# Fructose-1,6-bisphosphatase I (RHTO_03046), Rhodotorula toruloides [M7XYF6]

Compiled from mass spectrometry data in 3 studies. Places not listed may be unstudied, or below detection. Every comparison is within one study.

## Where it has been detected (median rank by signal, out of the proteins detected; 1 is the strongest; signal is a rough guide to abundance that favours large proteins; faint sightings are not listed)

- cultured cells  #320 of 2800 (3 studies, 280 to 750)

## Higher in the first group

- Rhodotorula toruloides CBS 14 cells grown in batch bioreactor cultures under nitrogen limitation; xylose vs glucose as sole carbon source: 1.5x (n=3)
- Rhodotorula toruloides cells grown on xylose in batch bioreactors; 120 h stationary phase vs 48 h exponential phase: 1.9x (n=3)
- Rhodotorula toruloides cells grown on xylose in batch bioreactors; 168 h late stationary phase vs 48 h exponential phase: 2.1x (n=3)